Octopamine

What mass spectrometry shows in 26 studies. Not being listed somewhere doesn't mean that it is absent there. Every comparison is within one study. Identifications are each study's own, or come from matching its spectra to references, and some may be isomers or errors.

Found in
* urine (Homo sapiens): 4 studies
* liver (Mus musculus): 3 studies
* feces (Homo sapiens): 2 studies
* eggs (Aedes albopictus): 1 study
* brain (Apis mellifera): 1 study
* whole body (Drosophila melanogaster): 1 study
* blood (Homo sapiens): 1 study
* blood plasma (Homo sapiens): 1 study
* blood serum (Homo sapiens): 1 study
* HEK293T cells (Homo sapiens): 1 study
* quadriceps muscle (Mus musculus): 1 study
* cerebrospinal fluid (Mus musculus): 1 study
* heart ventricle (Mus musculus): 1 study
* skeletal muscle (Mus musculus): 1 study
* subcutaneous adipose tissue (Mus musculus): 1 study
* cerebral cortex (Mus musculus): 1 study
* tumor-associated myeloid cells (Mus musculus): 1 study
* bone marrow-derived macrophages (Mus musculus): 1 study
* blood serum (Mus musculus): 1 study
* kidney (Mus musculus): 1 study
* blood plasma (Mus musculus): 1 study
* brain (Mus musculus): 1 study
* splenic Tfh cells (Mus musculus): 1 study
* adult female worms (Schistosoma mansoni): 1 study

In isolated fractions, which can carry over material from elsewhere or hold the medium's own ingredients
* cultured cells, culture medium (Eggerthella lenta): 1 study

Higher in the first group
* hypoxia (2% O2) vs normoxia (21% O2), in human HCT-116 colorectal cancer cells, aqueous-phase metabolite extract: 1.7-fold (n=10)
* anoxia (0.1% O2) vs normoxia (21% O2), in human HCT-116 colorectal cancer cells, aqueous-phase metabolite extract: 1.9-fold (n=10)

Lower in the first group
* workers aged 3 days vs newly emerged workers, in brains of honeybee workers: 1.9-fold (n=15)
* workers aged 5 days vs newly emerged workers, in brains of honeybee workers: 1.6-fold (n=15)
* nurses aged 7-10 days vs newly emerged workers, in brains of honeybee workers: 1.7-fold (n=15)
* new foragers vs newly emerged workers, in brains of honeybee workers: 1.7-fold (n=11)
* experienced foragers vs newly emerged workers, in brains of honeybee workers: 1.9-fold (n=11)
* diapause-inducing short-day vs diapause-averting long-day photoperiod, in 11-day-old eggs of Aedes albopictus: 4-fold (n=4)
* tyrosine-depleted vs complete holidic medium, both with 40% total amino acids, in whole bodies of adult female Canton-S Drosophila melanogaster: 2.8-fold (n=6)